**COX4I1 – Cytochrome c oxidase subunit 4, Gallus gallus [Q5ZJV5]**

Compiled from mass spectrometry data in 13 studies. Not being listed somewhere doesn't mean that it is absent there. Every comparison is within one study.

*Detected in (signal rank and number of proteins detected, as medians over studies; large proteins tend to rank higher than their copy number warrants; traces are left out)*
* liver: rank 96 of 3300 (2 studies, 90 to 100)
* chondrogenic micromass culture: rank 160 of 5900 (1 study)
* midbrain: rank 210 of 5800 (1 study)
* brain: rank 250 of 6300 (1 study)
* DT40 cells: rank 270 of 5100 (2 studies, 120 to 420)
* embryonic fibroblasts: rank 290 of 2300 (1 study)
* skeletal muscle: rank 200 of 1000 (1 study)
* breast muscle: rank 220 of 840 (2 studies, 200 to 240)
* bursa of Fabricius (Gallus gallus with Reticuloendotheliosis virus): rank 970 of 5600 (1 study)

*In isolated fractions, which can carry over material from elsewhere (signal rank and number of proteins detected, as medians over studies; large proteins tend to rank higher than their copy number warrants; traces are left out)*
* pectoralis major muscle, sarcoplasmic reticulum: rank 120 of 1700 (1 study)

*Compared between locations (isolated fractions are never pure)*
* migrasomes (trypsin) vs cell body [Gallus gallus embryo cells]: 3.1-fold higher (n=2)